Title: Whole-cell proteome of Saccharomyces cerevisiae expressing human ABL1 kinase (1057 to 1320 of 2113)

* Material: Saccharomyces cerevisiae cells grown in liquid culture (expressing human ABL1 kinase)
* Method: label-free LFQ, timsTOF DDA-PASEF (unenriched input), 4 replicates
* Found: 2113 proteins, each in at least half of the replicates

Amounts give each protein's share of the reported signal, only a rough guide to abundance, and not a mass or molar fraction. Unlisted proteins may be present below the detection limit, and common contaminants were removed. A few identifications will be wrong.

rank	gene	name	abundance (ppm)	seen_in
1057	OPI10	Protein OPI10	94	3/4
1058	RPD3	Histone deacetylase RPD3	93	4/4
1059	AVT1	Vacuolar amino acid transporter 1	93	4/4
1060	MTD1	Methylenetetrahydrofolate dehydrogenase [NAD(+)]	93	4/4
1061	MAD2	Mitotic spindle checkpoint component MAD2	93	4/4
1062	RPL30	Large ribosomal subunit protein eL30	93	2/4
1063	PWP1	Periodic tryptophan protein 1	93	4/4
1064	NOT5	General negative regulator of transcription subunit 5	93	4/4
1065	TMA10	Translation machinery-associated protein 10	92	2/4
1066	SEC7	ADP-ribosylation factor guanine nucleotide-exchange factor SEC7	92	4/4
1067	SDH1	Succinate dehydrogenase [ubiquinone] flavoprotein subunit, mitochondrial	92	4/4
1068	SYP1	Suppressor of yeast profilin deletion	92	4/4
1069	GRX8	Glutaredoxin-8	92	4/4
1070	TYR1	Prephenate dehydrogenase [NADP(+)]	91	4/4
1071	SFA1	S-(hydroxymethyl)glutathione dehydrogenase	91	4/4
1072	NOG1	Nucleolar GTP-binding protein 1	91	4/4
1073	IMD2	Inosine-5'-monophosphate dehydrogenase 2	90	2/4
1074	RGA1	Rho-type GTPase-activating protein 1	90	4/4
1075	JSN1	Protein JSN1	90	4/4
1076	YHR097C	Uncharacterized protein YHR097C	90	4/4
1077	PRP43	Pre-mRNA-splicing factor ATP-dependent RNA helicase PRP43	89	3/4
1078	SPB1	27S pre-rRNA (guanosine(2922)-2'-O)-methyltransferase	89	4/4
1079	MYO5	Myosin-5	89	4/4
1080	KEL1	Kelch repeat-containing protein 1	89	4/4
1081	YBR287W	Uncharacterized transporter YBR287W	89	3/4
1082	GON7	EKC/KEOPS complex subunit GON7	89	4/4
1083	BOS1	Protein transport protein BOS1	88	4/4
1084	ATP20	ATP synthase subunit g, mitochondrial	88	2/4
1085	ENT3	Epsin-3	88	3/4
1086	GNA1	Glucosamine 6-phosphate N-acetyltransferase	87	4/4
1087	PLP2	Phosducin-like protein 2	87	4/4
1088	URB1	Nucleolar pre-ribosomal-associated protein 1	87	2/4
1089	FMN1	Riboflavin kinase	87	4/4
1090	MRI1	Methylthioribose-1-phosphate isomerase	87	3/4
1091	PTC2	Protein phosphatase 2C homolog 2	87	4/4
1092	GDB1	Glycogen debranching enzyme	87	3/4
1093	SEC3	Exocyst complex component SEC3	87	4/4
1094	IGO1	mRNA stability protein IGO1	86	4/4
1095	GAT1	Transcriptional regulatory protein GAT1	86	3/4
1096	PRE1	Proteasome subunit beta type-4	86	3/4
1097	NIC96	Nucleoporin NIC96	86	4/4
1098	MLC2	Myosin light chain 2	86	4/4
1099	GLY1	Low specificity L-threonine aldolase	86	3/4
1100	ARO9	Aromatic amino acid aminotransferase 2	85	3/4
1101	SNF4	5'-AMP-activated protein kinase subunit gamma	85	4/4
1102	AHA1	Hsp90 co-chaperone AHA1	85	4/4
1103	HSE1	Class E vacuolar protein-sorting machinery protein HSE1	85	3/4
1104	QNS1	Glutamine-dependent NAD(+) synthetase	85	4/4
1105	UGA2	Succinate-semialdehyde dehydrogenase [NADP(+)]	84	4/4
1106	ERV29	ER-derived vesicles protein ERV29	84	4/4
1107	IST2	Increased sodium tolerance protein 2	84	4/4
1108	PAM1	Protein PAM1	83	4/4
1109	ARP9	Actin-like protein ARP9	83	4/4
1110	MYO2	Myosin-2	83	4/4
1111	ABP140	tRNA(Thr) (cytosine(32)-N(3))-methyltransferase	83	4/4
1112	SNX4	Sorting nexin-4	83	4/4
1113	TMA22	Translation machinery-associated protein 22	83	3/4
1114	SGM1	Protein SGM1	83	4/4
1115	IMP2'	Sugar utilization regulatory protein IMP2	82	4/4
1116	SRP72	Signal recognition particle subunit SRP72	82	4/4
1117	LCB2	Serine palmitoyltransferase 2	82	4/4
1118	ATP19	ATP synthase subunit K, mitochondrial	82	2/4
1119	SPA2	Protein SPA2	82	4/4
1120	PRS3	Ribose-phosphate pyrophosphokinase 3	82	3/4
1121	NMA111	Pro-apoptotic serine protease NMA111	82	4/4
1122	ACS1	Acetyl-coenzyme A synthetase 1	82	4/4
1123	ARO7	Chorismate mutase	81	4/4
1124	PGC1	Phosphatidylglycerol phospholipase C	81	3/4
1125	SEY1	Protein SEY1	81	4/4
1126	MOG1	Nuclear import protein MOG1	80	3/4
1127	DIS3	Exosome complex exonuclease DIS3	80	4/4
1128	GPA1	Guanine nucleotide-binding protein alpha-1 subunit	80	3/4
1129	YGR250C	Uncharacterized RNA-binding protein YGR250C	80	4/4
1130	MSC7	Putative aldehyde dehydrogenase-like protein YHR039C	80	4/4
1131	MDH3	Malate dehydrogenase, peroxisomal	80	3/4
1132	CDC73	Cell division control protein 73	80	4/4
1133	SSQ1	Iron-sulfur cluster biogenesis chaperone, mitochondrial	79	4/4
1134	ERG8	Phosphomevalonate kinase	79	4/4
1135	EMP47	Protein EMP47	79	4/4
1136	VRP1	Verprolin	79	4/4
1137	SPN1	Transcription factor SPN1	79	4/4
1138	TOM1	E3 ubiquitin-protein ligase TOM1	79	4/4
1139	PUP3	Proteasome subunit beta type-3	79	3/4
1140	MLS1	Malate synthase 1	78	2/4
1141	GSH1	Glutamate--cysteine ligase	78	4/4
1142	SHE10	Outer spore wall assembly protein SHE10	78	4/4
1143	CAT2	Carnitine O-acetyltransferase, mitochondrial	78	4/4
1144	YML6	Large ribosomal subunit protein uL4m	78	3/4
1145	PMT2	Dolichyl-phosphate-mannose--protein mannosyltransferase 2	78	4/4
1146	YCL012C	UPF0357 protein YCL012C	78	4/4
1147	ERG2	C-8 sterol isomerase ERG2	77	3/4
1148	GTT1	Glutathione S-transferase 1	77	3/4
1149	MHP1	MAP-homologous protein 1	77	4/4
1150	SPT6	Transcription elongation factor SPT6	77	4/4
1151	COQ6	Ubiquinone biosynthesis monooxygenase COQ6, mitochondrial	77	4/4
1152	RPC19	DNA-directed RNA polymerases I and III subunit RPAC2	77	3/4
1153	BUG1	Binder of USO1 and GRH1 protein 1	76	4/4
1154	PDH1	Probable 2-methylcitrate dehydratase	76	4/4
1155	GPT2	Glycerol-3-phosphate O-acyltransferase 2	76	4/4
1156	GYL1	Probable GTPase-activating protein GYL1	76	4/4
1157	DFM1	DER1-like family member protein 1	76	4/4
1158	DYN2	Dynein light chain 1, cytoplasmic	76	3/4
1159	MNN5	Alpha-1,2-mannosyltransferase MNN5	75	4/4
1160	RBG2	Ribosome-interacting GTPase 2	75	4/4
1161	HBS1	Elongation factor 1 alpha-like protein	75	4/4
1162	NRD1	Protein NRD1	75	3/4
1163	ADI1	Acireductone dioxygenase	75	4/4
1164	VPS27	Vacuolar protein sorting-associated protein 27	75	4/4
1165	UBP3	Ubiquitin carboxyl-terminal hydrolase 3	74	4/4
1166	PAF1	RNA polymerase II-associated protein 1	74	4/4
1167	MRPL13	Large ribosomal subunit protein mL50	74	3/4
1168	FSF1	Sideroflexin FSF1	74	4/4
1169	SDH5	Succinate dehydrogenase assembly factor 2, mitochondrial	74	2/4
1170	PMU1	Probable phosphoglycerate mutase PMU1	74	4/4
1171	ATP18	ATP synthase subunit J, mitochondrial	74	2/4
1172	EMG1	Ribosomal RNA small subunit methyltransferase NEP1	73	3/4
1173	MET7	Folylpolyglutamate synthase	73	3/4
1174	GIR2	Protein GIR2	73	3/4
1175	PMC1	Calcium-transporting ATPase 2	73	4/4
1176	BOI2	BEM1-interacting protein 2	73	4/4
1177	DPL1	Sphingosine-1-phosphate lyase	73	4/4
1178	MAP1	Methionine aminopeptidase 1	73	4/4
1179	RHO3	GTP-binding protein RHO3	73	3/4
1180	SEC63	Protein translocation protein SEC63	73	3/4
1181	SLK19	Kinetochore protein SLK19	72	4/4
1182	YLR419W	Putative ATP-dependent RNA helicase YLR419W	72	4/4
1183	RSC6	Chromatin structure-remodeling complex protein RSC6	72	3/4
1184	SCS7	Ceramide very long chain fatty acid hydroxylase SCS7	72	3/4
1185	TAH1	TPR repeat-containing protein associated with Hsp90	72	3/4
1186	NAB6	RNA-binding protein NAB6	72	4/4
1187	TFC1	Transcription factor tau 95 kDa subunit	72	4/4
1188	YOL098C	Uncharacterized protein YOL098C	72	4/4
1189	PFK26	6-phosphofructo-2-kinase 1	72	4/4
1190	GRH1	GRASP65 homolog protein 1	71	4/4
1191	YHR122W	MIP18 family protein YHR122W	71	4/4
1192	PSD1	Phosphatidylserine decarboxylase proenzyme 1, mitochondrial	71	4/4
1193	MNN11	Probable alpha-1,6-mannosyltransferase MNN11	71	4/4
1194	PRE7	Proteasome subunit beta type-6	71	3/4
1195	BUR6	Negative cofactor 2 complex subunit alpha	71	4/4
1196	NOP7	Pescadillo homolog	70	4/4
1197	YOR1	Oligomycin resistance ATP-dependent permease YOR1	70	4/4
1198	YDR262W	FAS1 domain-containing protein YDR262W	70	4/4
1199	SEC16	COPII coat assembly protein SEC16	70	4/4
1200	YPI1	Type 1 phosphatases regulator YPI1	70	3/4
1201	TY1A-JR2	Transposon Ty1-JR2 Gag polyprotein	70	4/4
1202	MET12	Methylenetetrahydrofolate reductase 1	70	4/4
1203	URE2	Transcriptional regulator URE2	70	4/4
1204	CBP3	Protein CBP3, mitochondrial	70	4/4
1205	SEC62	Translocation protein SEC62	70	3/4
1206	AIM21	Altered inheritance of mitochondria protein 21	70	4/4
1207	CCT5	T-complex protein 1 subunit epsilon	70	4/4
1208	MLP1	Protein MLP1	70	4/4
1209	ZPR1	Zinc finger chaperone ZPR1	70	4/4
1210	GET2	Golgi to ER traffic protein 2	70	4/4
1211	SXM1	Importin beta SMX1	69	4/4
1212	STR3	Cystathionine beta-lyase	69	4/4
1213	PNP1	Purine nucleoside phosphorylase	69	3/4
1214	ADH5	Alcohol dehydrogenase 5	69	3/4
1215	TRR2	Thioredoxin reductase 2, mitochondrial	69	3/4
1216	HTZ1	Histone H2A.Z	69	3/4
1217	STO1	Nuclear cap-binding protein complex subunit 1	69	4/4
1218	SWH1	Oxysterol-binding protein homolog 1	69	3/4
1219	NPL6	Chromatin structure-remodeling complex subunit RSC7	69	4/4
1220	ASK10	Activator of SKN7 protein 10	69	4/4
1221	PKC1	Protein kinase C-like 1	69	4/4
1222	RHO5	GTP-binding protein RHO5	69	4/4
1223	RRP12	Ribosomal RNA-processing protein 12	69	4/4
1224	RKI1	Ribose-5-phosphate isomerase	68	4/4
1225	NSR1	Nuclear localization sequence-binding protein	68	4/4
1226	TRM1	tRNA (guanine(26)-N(2))-dimethyltransferase, mitochondrial	68	3/4
1227	YME1	Mitochondrial inner membrane i-AAA protease supercomplex subunit YME1	68	4/4
1228	SUA7	Transcription initiation factor IIB	68	3/4
1229	RQC2	Ribosome quality control complex subunit 2	68	4/4
1230	TAF12	SAGA complex/transcription factor TFIID complex subunit TAF12	68	4/4
1231	DBP2	ATP-dependent RNA helicase DBP2	68	3/4
1232	HEM3	Porphobilinogen deaminase	67	4/4
1233	RAP1	DNA-binding protein RAP1	67	4/4
1234	NAT5	N-alpha-acetyltransferase NAT5	67	4/4
1235	SUS1	SAGA complex subunit SUS1	67	3/4
1236	YRB2	Ran-specific GTPase-activating protein 2	67	4/4
1237	TCB2	Tricalbin-2	67	3/4
1238	HEK2	Heterogeneous nuclear rnp K-like protein 2	67	4/4
1239	IMH1	Golgin IMH1	67	4/4
1240	MOT2	General negative regulator of transcription subunit 4	67	2/4
1241	NUP116	Nucleoporin NUP116/NSP116	66	4/4
1242	FMO1	Thiol-specific monooxygenase	66	3/4
1243	PGA3	Plasma membrane-associated coenzyme Q6 reductase PGA3	66	3/4
1244	YPR089W	Dilute domain-containing protein YPR089W	66	3/4
1245	TCD2	tRNA threonylcarbamoyladenosine dehydratase 2	66	4/4
1246	CYC8	General transcriptional corepressor CYC8	66	4/4
1247	MDN1	Midasin	66	4/4
1248	TAF9	SAGA complex/transcription factor TFIID complex subunit TAF9	66	4/4
1249	NUP145	Nucleoporin NUP145	66	4/4
1250	PPX1	Polyphosphatase	66	4/4
1251	CYB2	L-lactate dehydrogenase (cytochrome)	66	4/4
1252	SLC1	1-acyl-sn-glycerol-3-phosphate acyltransferase	66	4/4
1253	REB1	DNA-binding protein REB1	65	4/4
1254	BRO1	Vacuolar-sorting protein BRO1	65	4/4
1255	MEP2	Ammonium transporter MEP2	65	4/4
1256	PBS2	MAP kinase kinase PBS2	65	4/4
1257	ABF1	ARS-binding factor 1	65	4/4
1258	YTM1	Ribosome biogenesis protein YTM1	65	3/4
1259	YJL068C	S-formylglutathione hydrolase	65	2/4
1260	EDC3	Enhancer of mRNA-decapping protein 3	65	4/4
1261	OSH6	Oxysterol-binding protein homolog 6	65	4/4
1262	THI80	Thiamine pyrophosphokinase	65	4/4
1263	STE24	CAAX prenyl protease 1	64	3/4
1264	CNB1	Calcineurin subunit B	64	4/4
1265	DCS2	Inactive diphosphatase DCS2	64	4/4
1266	MAS1	Mitochondrial-processing peptidase subunit beta	64	3/4
1267	HEM14	Protoporphyrinogen oxidase	64	4/4
1268	DSL1	Protein transport protein DSL1	64	3/4
1269	UFD2	E4 ubiquitin-protein ligase UFD2	64	4/4
1270	RSM19	Small ribosomal subunit protein uS19m	64	3/4
1271	IMP3	U3 small nucleolar ribonucleoprotein protein IMP3	64	3/4
1272	MCD4	GPI ethanolamine phosphate transferase 1	64	3/4
1273	SVL3	Styryl dye vacuolar localization protein 3	63	4/4
1274	YMR122W-A	Uncharacterized endoplasmic reticulum membrane protein YMR122W-A	63	3/4
1275	SLF1	Protein SLF1	63	4/4
1276	COY1	Protein CASP	63	4/4
1277	GCV1	Aminomethyltransferase, mitochondrial	63	3/4
1278	RIA1	Ribosome assembly protein 1	63	3/4
1279	YPR172W	Pyridoxamine 5'-phosphate oxidase homolog	63	3/4
1280	PDC6	Pyruvate decarboxylase isozyme 3	63	4/4
1281	RAV1	Regulator of V-ATPase in vacuolar membrane protein 1	63	4/4
1282	MVP1	Sorting nexin MVP1	62	4/4
1283	WHI2	Growth regulation protein	62	3/4
1284	PTA1	Pre-tRNA-processing protein PTA1	62	4/4
1285	KRE6	Beta-glucan synthesis-associated protein KRE6	62	4/4
1286	MAP2	Methionine aminopeptidase 2	62	4/4
1287	CNA1	Serine/threonine-protein phosphatase 2B catalytic subunit A1	62	4/4
1288	CHZ1	Histone H2A.Z-specific chaperone CHZ1	62	4/4
1289	SGT1	Protein SGT1	62	4/4
1290	RPB8	DNA-directed RNA polymerases I, II, and III subunit RPABC3	61	3/4
1291	PSE1	Importin subunit beta-3	61	3/4
1292	HEM4	Uroporphyrinogen-III synthase	61	4/4
1293	RPP1A	Large ribosomal subunit protein P1A	61	4/4
1294	PEX14	Peroxisomal membrane protein PEX14	61	4/4
1295	KRE33	RNA cytidine acetyltransferase	61	4/4
1296	YUH1	Ubiquitin carboxyl-terminal hydrolase YUH1	60	2/4
1297	YGR201C	Putative elongation factor 1 gamma homolog	60	3/4
1298	UBP2	Ubiquitin carboxyl-terminal hydrolase 2	60	4/4
1299	UBP1	Ubiquitin carboxyl-terminal hydrolase 1	60	3/4
1300	HUB1	Ubiquitin-like modifier HUB1	59	2/4
1301	NUP49	Nucleoporin NUP49/NSP49	59	4/4
1302	NNR2	ATP-dependent (S)-NAD(P)H-hydrate dehydratase	59	4/4
1303	YLR225C	Uncharacterized SVF1-like protein YLR225C	59	4/4
1304	UTP15	U3 small nucleolar RNA-associated protein 15	59	4/4
1305	UTP7	U3 small nucleolar RNA-associated protein 7	59	3/4
1306	TAF6	SAGA complex/transcription factor TFIID complex subunit TAF6	59	3/4
1307	RSC8	Chromatin structure-remodeling complex protein RSC8	59	4/4
1308	ERO1	Endoplasmic oxidoreductin-1	59	3/4
1309	CWP1	Cell wall protein CWP1	59	3/4
1310	RFC1	Replication factor C subunit 1	59	4/4
1311	VTH2/VTH1	VPS10 homolog 2	59	4/4
1312	SFT1	Protein transport protein SFT1	58	3/4
1313	CCW12	Covalently-linked cell wall protein 12	58	2/4
1314	CDC25	Cell division control protein 25	58	4/4
1315	HGH1	Protein HGH1	58	4/4
1316	CDC55	Protein phosphatase PP2A regulatory subunit B	58	4/4
1317	APA2	Diadenosine 5',5'''-P1,P4-tetraphosphate phosphorylase 2	58	4/4
1318	RPA135	DNA-directed RNA polymerase I subunit RPA135	58	3/4
1319	SDC1	COMPASS component SDC1	58	3/4
1320	CSL4	Exosome complex component CSL4	58	3/4